Title: C4B63_23g213 Nucleoporin in Trypanosoma cruzi

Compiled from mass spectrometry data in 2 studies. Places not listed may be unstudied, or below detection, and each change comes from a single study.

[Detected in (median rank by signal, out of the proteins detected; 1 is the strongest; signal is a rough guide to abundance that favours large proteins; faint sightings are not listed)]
- cultured cells (Trypanosoma cruzi with Rattus norvegicus) — no. 1700 of 3100 (1 study)
- trypomastigotes — no. 1500 of 2300 (1 study)
- cultured cells — no. 2100 of 3200 (1 study)